## Phosducin-like protein 3 (PDCL3) in Homo sapiens [Q9H2J4] (entries 1 to 221 of 664)

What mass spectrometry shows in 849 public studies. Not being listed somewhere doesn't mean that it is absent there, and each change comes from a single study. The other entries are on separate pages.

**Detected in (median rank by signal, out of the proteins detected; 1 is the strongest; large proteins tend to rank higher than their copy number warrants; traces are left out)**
- blastocyst — rank 220 of 5800 (1 study)
- iPSC-derived dopaminergic neurons — rank 660 of 8800 (1 study)
- 2-cell embryo — rank 570 of 6100 (1 study)
- ES-2 cells — rank 520 of 4800 (1 study)
- germinal vesicle oocytes — rank 610 of 6000 (1 study)
- NIH:OVCAR-3 cells — rank 660 of 4900 (1 study)
- skin-derived mast cells — rank 620 of 4100 (1 study)
- IGROV1 cells — rank 720 of 5200 (1 study)
- OVSAHO cells — rank 780 of 5000 (1 study)
- HEK293A cells — rank 750 of 4400 (1 study)
- BeWo b30 cells — rank 720 of 4000 (1 study)
- KURAMOCHI cells — rank 820 of 5100 (1 study)
- mammary epithelial and breast cancer cell lines — rank 760 of 4300 (1 study)
- lymphoma cell lines — rank 1100 of 9100 (1 study)
- MAST109 cells — rank 1100 of 8700 (1 study)
- oocytes — rank 530 of 1900 (1 study)
- Mast97 cells — rank 1200 of 8700 (1 study)
- CaOV3 cells — rank 970 of 5000 (1 study)
- HMy2.C1R cells — rank 1300 of 7700 (1 study)
- MUTZ-3 cells — rank 970 of 4200 (1 study)
- mature monocyte-derived dendritic cells (Homo sapiens with human herpesvirus 1) — rank 930 of 3800 (1 study)
- SeAx cells — rank 920 of 3500 (1 study)
- monocyte-derived mature dendritic cells (Homo sapiens with Human alphaherpesvirus 1) — rank 1000 of 3900 (1 study)
- SQ20B cells — rank 920 of 3200 (1 study)
- KM12C cells — rank 1300 of 6800 (1 study)
- GAMG cells — rank 1400 of 7000 (2 studies, 1300 to 1400)
- naive pluripotent stem cells — rank 1100 of 4300 (1 study)
- JHOC-5 cells — rank 1400 of 6900 (2 studies, 500 to 2300)
- KCNR cells — rank 1600 of 8700 (1 study)
- 1321N1 cells — rank 1800 of 11000 (1 study)
- SK-MEL-147 cells — rank 1500 of 8000 (1 study)
- 1BR3-hTERT cells — rank 1500 of 7400 (1 study)
- SK-MEL-239 cells — rank 1200 of 4700 (1 study)
- iPSC-derived endothelial cells — rank 1400 of 6700 (1 study)
- hESC-derived organoids — rank 1500 of 7200 (1 study)
- H1299 cells — rank 1500 of 7300 (3 studies, 1300 to 1600)
- U1 cells (Homo sapiens with Human immunodeficiency virus 1) — rank 1400 of 6400 (1 study)
- mature monocyte-derived dendritic cells (Homo sapiens with human herpesvirus 2) — rank 1100 of 3800 (1 study)
- NCI-H1975 cells — rank 1600 of 7900 (1 study)
- BLM cells — rank 1600 of 7700 (1 study)
- monocyte-derived mature dendritic cells — rank 1100 of 3900 (1 study)
- JSQ-3 cells — rank 1000 of 3300 (1 study)
- 293T cells (Homo sapiens with Severe acute respiratory syndrome coronavirus 2) — rank 1600 of 7600 (1 study)
- 293T cells — rank 1600 of 7600 (1 study)
- telencephalic organoids — rank 1400 of 5900 (1 study)
- monocyte-derived mature dendritic cells (Homo sapiens with Human alphaherpesvirus 2) — rank 1200 of 3900 (1 study)
- type 2 skeletal muscle fibers — rank 820 of 1900 (1 study)
- SCC13 cells — rank 1200 of 4400 (1 study)
- pancreatic stellate cells — rank 1200 of 4200 (1 study)
- MDA-MB-436 cells — rank 770 of 1600 (1 study)
- colon cancer cells — rank 1500 of 6100 (1 study)
- NT2-D1 cells — rank 1300 of 4800 (1 study)
- HEK293 Flp-In cells — rank 1800 of 8400 (1 study)
- OCI cells — rank 1100 of 2900 (1 study)
- SCC61 cells — rank 1200 of 3300 (1 study)
- LGG275 astrocytoma cells — rank 1500 of 5300 (1 study)
- hTERT RPE-1 cells — rank 1700 of 7100 (3 studies, 1400 to 2300)
- Jurkat cells — rank 1600 of 5900 (18 studies, middle half 1000 to 1900)
- COR-L24 cells — rank 1900 of 8500 (1 study)
- cardiac organoids — rank 1700 of 6600 (1 study)
- NB4 cells — rank 1600 of 6000 (1 study)
- HPNE cells — rank 1500 of 4900 (1 study)
- leukemic stem/progenitor cells — rank 1800 of 7800 (1 study)
- EBC-1 cells — rank 1500 of 5000 (2 studies, 1400 to 1600)
- A1847 cells — rank 1400 of 4400 (1 study)
- HAP1 cells — rank 1800 of 7100 (11 studies, middle half 1400 to 2000)
- SNU-387 cells — rank 1700 of 6300 (2 studies, 970 to 2500)
- HaCaT cells — rank 2000 of 8400 (3 studies, 1900 to 4500)
- KM12SM cells — rank 1800 of 6700 (1 study)
- colorectal tumor — rank 2000 of 8000 (2 studies, 60 to 3900)
- SaOS-2 cells — rank 1800 of 7000 (1 study)
- trophectoderm-like cells — rank 2100 of 8600 (1 study)
- skeletal muscle fibers — rank 1200 of 2800 (2 studies, 760 to 1600)
- SW620 cells — rank 1800 of 6500 (5 studies, 1300 to 4100)
- OVCAR-8 cells — rank 1800 of 6300 (2 studies, 1700 to 1800)
- A549 cells (Homo sapiens with Simian adenovirus Y25 with Severe acute respiratory syndrome coronavirus 2) — rank 1800 of 6400 (1 study)
- U937 cells — rank 1600 of 5400 (6 studies, 810 to 1800)
- LN-229 cells — rank 1200 of 2900 (1 study)
- SK-OV-3 cells — rank 1500 of 4400 (4 studies, 790 to 2700)
- mature monocyte-derived dendritic cells — rank 1400 of 3800 (1 study)
- neuroepithelial stem cells — rank 1300 of 3200 (1 study)
- NCI-H660 cells — rank 2200 of 9500 (1 study)
- neural progenitor cells — rank 1900 of 7300 (3 studies, 1800 to 3500)
- U2OS cells — rank 1600 of 5000 (19 studies, middle half 1400 to 1900)
- HFFF2 cells (Homo sapiens with Human betaherpesvirus 5) — rank 1900 of 6800 (1 study)
- LNCaP cells — rank 1800 of 6300 (5 studies, 1500 to 2100)
- pluripotent stem cells — rank 1700 of 5600 (1 study)
- SW480 cells — rank 2000 of 7400 (6 studies, 1300 to 3700)
- limbal epithelial stem cells — rank 1500 of 4100 (1 study)
- glioblastoma cells — rank 2000 of 7200 (3 studies, 1700 to 2400)
- OV81.2 cells — rank 2000 of 7200 (1 study)
- BT-474 cells — rank 1800 of 5800 (4 studies, 1400 to 2200)
- diffuse intrinsic pontine glioma cells — rank 1500 of 4100 (1 study)
- SCaBER cells — rank 1700 of 5400 (1 study)
- MOLT-4 cells — rank 1800 of 5600 (2 studies, 1700 to 1900)
- induced pluripotent stem cells — rank 2000 of 7500 (16 studies, middle half 1800 to 2400)
- MRC-5 cells — rank 1600 of 4700 (2 studies, 1200 to 2100)
- LS174T cells — rank 1800 of 6000 (1 study)
- THP-1 cells — rank 1800 of 5900 (13 studies, middle half 1700 to 2000)
- GP2d cells — rank 1900 of 6200 (1 study)
- mobilized peripheral blood CD34+ cells — rank 2200 of 8300 (1 study)
- type 1 skeletal muscle fibers — rank 1000 of 1900 (1 study)
- KG-1 cells — rank 1900 of 6000 (1 study)
- activated CD4+ T cells — rank 1400 of 3400 (1 study)
- MOLM-13 cells — rank 1800 of 5800 (3 studies, 940 to 2600)
- HFFF-TERT fibroblasts (Homo sapiens with human cytomegalovirus) — rank 1800 of 5800 (1 study)
- Merkel cell carcinoma xenograft tumor (Homo sapiens with Mus musculus) — rank 2500 of 11000 (1 study)
- MRC-5 cells (Homo sapiens with Simian adenovirus Y25 with Severe acute respiratory syndrome coronavirus 2) — rank 1900 of 5900 (1 study)
- MIA PaCa-2 cells — rank 1900 of 6100 (9 studies, middle half 1700 to 2400)
- Ewing sarcoma xenograft tumors (Homo sapiens with Mus musculus) — rank 1800 of 5600 (1 study)
- embryonic stem cells — rank 2100 of 7200 (5 studies, 1400 to 2500)
- DU145 cells — rank 1900 of 6200 (2 studies, 1700 to 2100)
- GSC456 glioblastoma stem cells — rank 2000 of 7000 (1 study)
- Flp-In 293 cells — rank 2100 of 7700 (1 study)
- OCI-AML2 cells — rank 1800 of 5200 (2 studies, 1600 to 1900)
- PLB-985 cells — rank 1900 of 5900 (1 study)
- A549 cells (Homo sapiens with Human adenovirus C serotype 5) — rank 1800 of 5600 (1 study)
- DAOY cells — rank 1900 of 5900 (2 studies, 1700 to 2100)
- QBI-293 cells — rank 2100 of 7000 (1 study)
- UM-UC-3 cells — rank 1600 of 4100 (2 studies, 1400 to 1900)
- A431 cells — rank 2200 of 7900 (3 studies, 1700 to 3500)
- Kasumi-1 cells — rank 1700 of 4500 (3 studies, 1100 to 2200)
- OCI-AML5 cells — rank 1900 of 5900 (1 study)
- AC16 cells — rank 2000 of 6500 (2 studies, 1400 to 2700)
- HEK293 cells — rank 2000 of 6000 (45 studies, middle half 1700 to 2600)
- HEK293T cells — rank 1900 of 5500 (41 studies, middle half 1500 to 2500)
- A549-ACE2 cells (Homo sapiens with Severe acute respiratory syndrome coronavirus 2) — rank 1900 of 5700 (3 studies, 1700 to 2000)
- NCI-H292 cells — rank 2000 of 6000 (1 study)
- testis — rank 1900 of 5700 (1 study)
- lymphoblastoid cells — rank 1500 of 3600 (2 studies, 1300 to 1800)
- SW1463 cells — rank 2400 of 8600 (1 study)
- CCRF-CEM cells — rank 1600 of 3600 (1 study)
- LNCaP AI cells — rank 2100 of 6700 (1 study)
- iPSC-derived microglia — rank 2100 of 6700 (2 studies, 1500 to 2800)
- SKM-1 cells — rank 2000 of 6000 (1 study)
- SNU-C5 cells (Homo sapiens with Escherichia coli) — rank 2500 of 9100 (1 study)
- A549-ACE2 cells — rank 1900 of 5700 (3 studies, 1800 to 2000)
- A549 cells — rank 2100 of 6500 (24 studies, middle half 1900 to 2400)
- MFM223 and MDA-MB-231 cells — rank 2200 of 6900 (1 study)
- induced neurons — rank 2000 of 5900 (5 studies, 1700 to 4100)
- NCI-H1568 cells — rank 2200 of 7200 (1 study)
- cholangiocytes — rank 2300 of 7500 (1 study)
- HPB-ALL cells — rank 1500 of 3200 (1 study)
- SD-1 cells — rank 2000 of 5700 (1 study)
- PC-3 cells — rank 2100 of 6600 (8 studies, middle half 1900 to 2900)
- T cells — rank 1600 of 3900 (6 studies, 1100 to 1900)
- MDA-MB-468 cells — rank 2100 of 6200 (4 studies, 1700 to 3000)
- Huh1 cells — rank 2000 of 5900 (2 studies, 1900 to 2200)
- SNU-C5 cells — rank 2400 of 8000 (1 study)
- RPE1 cells — rank 1800 of 4600 (3 studies, 1500 to 3900)
- HaCaT cells (Homo sapiens with Human alphaherpesvirus 1) — rank 2000 of 5800 (1 study)
- head and neck squamous cell carcinoma tumor — rank 2600 of 9200 (1 study)
- A431/CCKBR cells — rank 1600 of 3500 (1 study)
- HT-1080 cells — rank 1900 of 5000 (5 studies, 1700 to 2100)
- MelJuSo cells — rank 2200 of 6700 (1 study)
- iPS cells — rank 1700 of 3800 (4 studies, 1500 to 2700)
- cervical squamous cell carcinoma cells — rank 2200 of 6300 (1 study)
- SK-N-BE(2) cells (Homo sapiens with Human alphaherpesvirus 3) — rank 2000 of 5600 (1 study)
- SH-SY5Y cells — rank 2300 of 7300 (14 studies, middle half 1800 to 2500)
- LX-2 cells — rank 2300 of 7300 (2 studies, 2100 to 2500)
- stem cell-derived islets — rank 1900 of 4700 (1 study)
- KG-1a cells — rank 2100 of 6000 (1 study)
- Huh7 cells — rank 2300 of 7400 (8 studies, middle half 2000 to 2800)
- SKOV3-IP1 cells — rank 2200 of 6300 (1 study)
- SUP-T1 cells — rank 1400 of 2700 (2 studies, 1400 to 1500)
- K562 cells — rank 2100 of 6100 (21 studies, middle half 1700 to 2600)
- WM239A cells — rank 2300 of 7200 (1 study)
- CD4+ CAR-T cells — rank 2000 of 5100 (1 study)
- 22Rv1 cells — rank 2100 of 6000 (5 studies, 820 to 3100)
- LN-18 cells — rank 1300 of 2300 (1 study)
- A549-ACE2 cells (Homo sapiens with Severe acute respiratory syndrome-related coronavirus) — rank 2100 of 5700 (1 study)
- skeletal muscle — rank 1300 of 2400 (7 studies, 760 to 3400)
- T24 cells — rank 2100 of 5700 (3 studies, 1900 to 2800)
- CD8+ CAR-T cells — rank 2200 of 6400 (1 study)
- Patu-T cells — rank 1500 of 2800 (1 study)
- MV4-11 cells — rank 2100 of 6000 (5 studies, 1600 to 2700)
- iPSC-derived astrocytes (Homo sapiens with JC polyomavirus) — rank 2400 of 7600 (1 study)
- LOUCY cells — rank 1700 of 3600 (1 study)
- bladder cancer cell lines — rank 1900 of 4900 (1 study)
- OCI-AML3 cells — rank 1800 of 4300 (3 studies, 1600 to 2600)
- neural stem cells — rank 2600 of 8400 (2 studies, 1800 to 3300)
- coronary artery endothelial cells — rank 1900 of 4800 (2 studies, 1200 to 2700)
- RT-112 cells — rank 1400 of 2600 (2 studies, 1300 to 1500)
- Huh7 cells (Homo sapiens with Severe acute respiratory syndrome coronavirus 2) — rank 2200 of 5900 (2 studies, 2000 to 2300)
- EOL-1 cells — rank 2200 of 5900 (1 study)
- A549 cells (Homo sapiens with Influenza B virus) — rank 2100 of 5300 (1 study)
- fibroblasts (Homo sapiens with human cytomegalovirus) — rank 2300 of 6600 (1 study)
- HL-60 cells — rank 2100 of 5500 (4 studies, 1300 to 2600)
- A375R cells — rank 2100 of 5600 (1 study)
- MOLT-16 cells — rank 1600 of 3400 (1 study)
- osteosarcoma cells — rank 2400 of 7100 (1 study)
- WPMY-1 cells — rank 1600 of 3100 (1 study)
- induced regulatory T cells — rank 1700 of 3500 (1 study)
- iPSC-derived myoblasts — rank 2200 of 5700 (1 study)
- P12-ICHIKAWA cells — rank 1700 of 3300 (1 study)
- BJ-5ta cells — rank 2300 of 6400 (1 study)
- A2780 cells — rank 2500 of 7300 (3 studies, 1300 to 2800)
- PEER cells — rank 1700 of 3400 (1 study)
- T-REx-293 cells — rank 2400 of 7100 (2 studies, 1600 to 3300)
- Burkitt lymphoma tumor — rank 2000 of 4900 (1 study)
- memory T cells — rank 2200 of 5500 (1 study)
- ABC-1 cells — rank 1700 of 3300 (1 study)
- HCT116 cells — rank 2200 of 5700 (28 studies, middle half 1900 to 2500)
- 451Lu cells — rank 1800 of 4000 (1 study)
- Calu-3 cells (Homo sapiens with Severe acute respiratory syndrome coronavirus 2) — rank 2500 of 7400 (4 studies, 1800 to 3100)
- Expi293F cells — rank 1700 of 3400 (1 study)
- H1688 cells — rank 1400 of 2200 (1 study)
- RS4;11 cells — rank 2200 of 5800 (1 study)
- MDA-MB-231 cells — rank 2100 of 5200 (26 studies, middle half 1700 to 2400)
- KBM-7 cells — rank 2500 of 7500 (1 study)
- RC-K8 cells — rank 2600 of 7800 (1 study)
- JeKo-1 cells — rank 2200 of 5500 (1 study)
- bone marrow stromal stem cells — rank 1800 of 3700 (1 study)
- glioma stem cells — rank 2500 of 7000 (3 studies, 2200 to 2500)
- SK-N-SH cells (Homo sapiens with Severe acute respiratory syndrome coronavirus 2) — rank 2000 of 4600 (1 study)
- giant cell tumor of bone cells — rank 2500 of 7000 (1 study)
- ACH-3P cells — rank 1500 of 2600 (1 study)
- Hs 578T cells — rank 2200 of 5600 (2 studies, 1300 to 3100)
- Panc-1 cells — rank 2400 of 6600 (5 studies, 1100 to 3000)
- HEL cells — rank 2200 of 5500 (1 study)
- cerebral organoids — rank 2500 of 6800 (3 studies, 2100 to 2900)